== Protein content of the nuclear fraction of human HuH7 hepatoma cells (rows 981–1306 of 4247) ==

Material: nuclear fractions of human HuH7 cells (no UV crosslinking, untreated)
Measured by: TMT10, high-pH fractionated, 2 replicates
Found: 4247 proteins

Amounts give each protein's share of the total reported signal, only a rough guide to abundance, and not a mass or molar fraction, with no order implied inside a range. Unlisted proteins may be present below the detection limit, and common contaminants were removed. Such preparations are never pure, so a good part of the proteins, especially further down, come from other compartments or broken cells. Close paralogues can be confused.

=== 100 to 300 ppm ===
A0A087X117 – Nodal modulator 1
ABCC2  usual location: apical cell membrane
ABCE1  usual location: cytoplasm and mitochondrion
ACLY  usual location: cytoplasm and cytosol
ACSL4  usual location: mitochondrion and peroxisome
ACTR8  usual location: nucleus and chromosome
AGPS  usual location: peroxisome
ALDH3A2  usual location: microsome membrane and endoplasmic reticulum
ALKBH5  usual location: nucleus
ANAPC4  usual location: nucleus
ANK3  usual location: cytoplasm and cytoskeleton
AP2B1  usual location: cell membrane and membrane
AP3B2  usual location: cytoplasmic vesicle and clathrin-coated vesicle membrane
APEX1
ARHGAP11A  usual location: nucleus
ARHGAP21  usual location: Golgi and cell junction
ARID4A  usual location: nucleus
ARPC1A  usual location: cytoplasm and cytoskeleton
ATP13A1  usual location: endoplasmic reticulum
ATP1A1  usual location: cell membrane and basolateral cell membrane
ATP5F1C  usual location: mitochondrion
ATP6V1A  usual location: cytoplasm and cytosol
ATXN2L  usual location: membrane and cytoplasm
BCAP31  usual location: endoplasmic reticulum
BCOR  usual location: nucleus
BDP1
BMP2K  usual location: nucleus
BRD2
BRD9  usual location: nucleus
C19orf47
C19ORF53
CACYBP  usual location: nucleus and cytoplasm
CANX  usual location: endoplasmic reticulum and mitochondrion
CBX4  usual location: nucleus
CCDC47  usual location: endoplasmic reticulum and rough endoplasmic reticulum membrane
CCDC88A  usual location: cell membrane and cytoplasm
CDC16  usual location: cytoplasm and cytoskeleton
CDCA7L  usual location: cytoplasm and nucleus
CDCA8  usual location: nucleus and nucleolus
CDK13  usual location: nucleus
CDYL  usual location: nucleus and chromosome
CENPB  usual location: nucleus and chromosome
CENPE  usual location: chromosome and centromere
CHD1L
CIC
CIRBP  usual location: nucleus and nucleoplasm
CIZ1
CLASP2
CLPB  usual location: mitochondrion
COPA  usual location: cytoplasm and Golgi
CPM  usual location: cell membrane
CTDSPL2
CUL2
CUL3  usual location: nucleus and Golgi
CUL4A
CUX1  usual location: nucleus
CWF19L2
DARS2  usual location: mitochondrion
DDX20  usual location: cytoplasm and nucleus
DDX39A  usual location: nucleus and cytoplasm
DDX41
DDX49  usual location: nucleus and nucleolus
DDX51  usual location: nucleus and nucleolus
DDX6  usual location: cytoplasm and p-body
DLD  usual location: mitochondrion and nucleus
DNAJA1  usual location: membrane and cytoplasm
DNAJC11  usual location: mitochondrion
DNAJC7  usual location: cytoplasm and nucleus
DNAJC8  usual location: nucleus
ECH1  usual location: mitochondrion and peroxisome
EED  usual location: nucleus and chromosome
EEF1B2
EIF2A
EIF2S3  usual location: cytoplasm and cytosol
EIF3E  usual location: cytoplasm and nucleus
EIF3G  usual location: cytoplasm and nucleus
EIF3H
EIF4G2
EIF6  usual location: cytoplasm and nucleus
EMC1  usual location: endoplasmic reticulum
EMD  usual location: nucleus
EMG1  usual location: nucleus and nucleolus
EMSY  usual location: nucleus
EPB41  usual location: cytoplasm and cytoskeleton
EPS8  usual location: cytoplasm and cell cortex
ERC1  usual location: cytoplasm and cytoskeleton
ERCC2  usual location: nucleus and cytoplasm
ERH  usual location: nucleus
ETF1
EWSR1
EXOC1  usual location: midbody and midbody ring
EZH2  usual location: nucleus
FAM169A
FBXO28  usual location: chromosome and centromere
FUS
FXR1  usual location: cytoplasm and cytoplasmic ribonucleoprotein granule
FXR2  usual location: cytoplasm and cytoplasmic ribonucleoprotein granule
G3BP1  usual location: cytoplasm and cytosol
GHITM  usual location: mitochondrion
GLDC  usual location: mitochondrion
GLUD1  usual location: mitochondrion and endoplasmic reticulum
GNAI3  usual location: cytoplasm and cell membrane
GNAS  usual location: cell membrane
GOLGA2  usual location: Golgi and endoplasmic reticulum
GOLIM4
GPC6  usual location: cell membrane and secreted
GPKOW  usual location: nucleus
GPRC5C
GTF3C5  usual location: nucleus
GZF1  usual location: cytoplasm and nucleus
HACD2  usual location: endoplasmic reticulum
HACD3  usual location: endoplasmic reticulum
HDGF  usual location: nucleus and cytoplasm
HIC2  usual location: nucleus
HMGA2  usual location: nucleus
HMGXB4
HSPH1  usual location: cytoplasm
IGF2BP3  usual location: nucleus and cytoplasm
IKBIP  usual location: endoplasmic reticulum
INO80  usual location: cytoplasm and nucleus
INPP5A  usual location: cell membrane and cell projection
INTS12  usual location: nucleus
INTS14
INTS2
INTS7  usual location: nucleus and chromosome
IQGAP3
IQSEC1  usual location: cytoplasm and nucleus
ISG20L2  usual location: nucleus and nucleolus
ITSN2
KANK1  usual location: cytoplasm and cell cortex
KANSL1
KANSL3  usual location: nucleus and mitochondrion
KAT8  usual location: nucleus and chromosome
KDM1B  usual location: nucleus and chromosome
KIF14  usual location: nucleus and cytoplasm
KIF18A  usual location: cell projection and ruffle
KIF21A  usual location: cytoplasm and cytoskeleton
L3MBTL2  usual location: nucleus
LACTB  usual location: mitochondrion
LAMC1  usual location: secreted and extracellular space
LARP1  usual location: cytoplasm and cytoplasmic granule
LEMD2  usual location: nucleus and cytoplasm
LRIF1  usual location: chromosome and nucleus
LRP1  usual location: cell membrane and membrane
LRRC59  usual location: microsome membrane and endoplasmic reticulum
LRWD1  usual location: nucleus and chromosome
LYN  usual location: cell membrane and nucleus
MAU2  usual location: nucleus and nucleoplasm
MBTD1  usual location: nucleus and chromosome
MCM10  usual location: nucleus
MCM3AP  usual location: nucleus and nuclear pore complex
MECP2
MED23  usual location: nucleus
MED24
METAP2
MIS18BP1  usual location: nucleus and chromosome
MLH1  usual location: nucleus and chromosome
MOGS  usual location: endoplasmic reticulum
MTA3  usual location: nucleus and cytoplasm
MTDH  usual location: endoplasmic reticulum and nucleus
MTF2  usual location: nucleus
MYCBP2  usual location: nucleus and cell projection
MYO1D  usual location: cytoplasm and perikaryon
NCAPH  usual location: nucleus and cytoplasm
NDC1  usual location: nucleus and nuclear pore complex
NDUFS1  usual location: mitochondrion
NEDD8  usual location: nucleus
NELFE  usual location: nucleus and chromosome
NEPRO  usual location: nucleus and nucleolus
NF1  usual location: nucleus and nucleolus
NFIL3  usual location: nucleus
NFRKB  usual location: nucleus
NGDN  usual location: nucleus and nucleolus
NIP7  usual location: nucleus and nucleolus
NLE1  usual location: nucleus and nucleolus
NMD3
NMT1  usual location: cytoplasm and cytosol
NOL7  usual location: nucleus and nucleolus
NOL9  usual location: nucleus and nucleolus
NOP9
NSRP1  usual location: nucleus
NSUN5  usual location: nucleus and nucleolus
NUP43  usual location: chromosome and centromere
NUP50  usual location: nucleus and nuclear pore complex
NUSAP1  usual location: cytoplasm and nucleus
OGT  usual location: nucleus and cytoplasm
ORC3  usual location: nucleus and chromosome
P0DN76 – Splicing factor U2AF 35 kDa subunit-like protein
PABPN1  usual location: nucleus and cytoplasm
PALM2
PALS1  usual location: Golgi and cell membrane
PALS2  usual location: membrane
PC  usual location: mitochondrion
PCBP2  usual location: nucleus and cytoplasm
PCID2  usual location: cytoplasm and nucleus
PCM1  usual location: cytoplasm and cytoskeleton
PDHA1  usual location: mitochondrion
PDLIM5  usual location: postsynaptic density and presynapse
PHB1  usual location: mitochondrion and nucleus
PHF20  usual location: nucleus
PHF6
PHF8  usual location: nucleus and nucleolus
PHLDB2  usual location: cytoplasm and cell cortex
PLOD1  usual location: rough endoplasmic reticulum membrane
PNPT1  usual location: cytoplasm and mitochondrion
POLD1
POLD3  usual location: cytoplasm and nucleus
POLR1G  usual location: nucleus and nucleolus
POLR2C  usual location: nucleus
POLR3A  usual location: nucleus and cytoplasm
PPFIA1  usual location: cytoplasm and cell cortex
PPP2R1A  usual location: cytoplasm and nucleus
PRCC  usual location: nucleus
PRR12  usual location: nucleus and postsynaptic density
PRRC2A  usual location: cytoplasm and nucleus
PSMD2
PWWP2A  usual location: nucleus
QSER1  usual location: chromosome
RAD51AP1  usual location: chromosome and nucleus
RAE1
RARS1  usual location: cytoplasm and cytosol
RB1  usual location: nucleus and cytoplasm
RBM8A  usual location: nucleus and cytoplasm
RBMX2
RCOR1  usual location: nucleus
RCOR3  usual location: nucleus
RECQL5  usual location: nucleus and nucleoplasm
REXO1  usual location: nucleus
RFC3  usual location: nucleus
RP2  usual location: cell membrane and cell projection
RPF1  usual location: nucleus and nucleolus
RPL11  usual location: nucleus and nucleolus
RPL14  usual location: cytoplasm
RPL22  usual location: cytoplasm
RPL32
RPL34  usual location: cytoplasm and cytosol
RPL37  usual location: cytoplasm
RPL7L1
RPS10  usual location: cytoplasm and nucleus
RPS14  usual location: cytoplasm and nucleus
RPS18  usual location: cytoplasm
RPS23  usual location: cytoplasm and cytosol
RPS5
RPS7  usual location: cytoplasm and cytoskeleton
RRP7A  usual location: nucleus and nucleolus
RSL24D1  usual location: nucleus and nucleolus
SARNP  usual location: nucleus
SART3  usual location: nucleus and nucleoplasm
SEC62  usual location: endoplasmic reticulum
SENP3  usual location: nucleus and nucleolus
SETDB1
SGO1  usual location: nucleus and chromosome
SGPL1  usual location: endoplasmic reticulum
SHCBP1  usual location: midbody and cytoplasm
SIN3B  usual location: nucleus
SIPA1L1  usual location: cytoplasm and cytoskeleton
SLC25A1  usual location: mitochondrion
SLX4  usual location: nucleus
SMARCB1  usual location: nucleus
SNIP1  usual location: nucleus
SNRPA1  usual location: nucleus
SNU13  usual location: nucleus and nucleolus
SORBS1  usual location: cell junction and adherens junction
SPOUT1  usual location: cytoplasm and cytoskeleton
SRP72  usual location: cytoplasm and endoplasmic reticulum
SRPK1  usual location: cytoplasm and nucleus
SRPRB  usual location: endoplasmic reticulum
SRSF11  usual location: nucleus
SSBP1  usual location: mitochondrion
SSFA2
STT3A  usual location: endoplasmic reticulum
STT3B  usual location: endoplasmic reticulum
SYNE2  usual location: nucleus and sarcoplasmic reticulum membrane
SYNJ2  usual location: cytoplasm and cell membrane
TACC1  usual location: cytoplasm and nucleus
TAF3  usual location: nucleus
TAF6
TAOK1  usual location: cytoplasm
TARS1  usual location: cytoplasm
TCEA1  usual location: nucleus
TEAD3  usual location: nucleus
TERF1  usual location: nucleus and cytoplasm
TERF2IP  usual location: nucleus and cytoplasm
TFRC  usual location: cell membrane and melanosome
TIAL1  usual location: nucleus and cytoplasm
TICRR  usual location: nucleus
TMED2  usual location: cytoplasmic vesicle membrane and cytoplasmic vesicle
TMEM209  usual location: membrane and nucleus
TMOD3  usual location: cytoplasm and cytoskeleton
TOP3A  usual location: mitochondrion
TRIM24  usual location: nucleus and cytoplasm
TTC14
UBN2
UHRF2  usual location: nucleus and chromosome
USP1  usual location: nucleus
USP10  usual location: cytoplasm and nucleus
USP3
USP42
UTP11  usual location: nucleus and nucleolus
VARS1
VDAC1  usual location: mitochondrion and cell membrane
VDAC2  usual location: mitochondrion and membrane
WDHD1  usual location: nucleus and nucleoplasm
WDR70
WDR82  usual location: nucleus and chromosome
WDR89
WTAP  usual location: nucleus and nucleoplasm
XPO1  usual location: cytoplasm and nucleus
YEATS4  usual location: nucleus
YWHAE  usual location: nucleus and cytoplasm
ZBED4  usual location: nucleus and cytoplasm
ZBTB11  usual location: nucleus and nucleolus
ZBTB40  usual location: nucleus
ZC3HC1
ZCCHC7  usual location: nucleus and nucleolus
ZCCHC8  usual location: nucleus and nucleoplasm
ZHX1  usual location: nucleus
ZMAT2  usual location: nucleus
ZNF22  usual location: nucleus
ZNF280C  usual location: nucleus
ZNF518A  usual location: nucleus
ZNF532  usual location: nucleus
ZNF592  usual location: nucleus
ZNF91  usual location: nucleus
ZNHIT6
ZZZ3  usual location: nucleus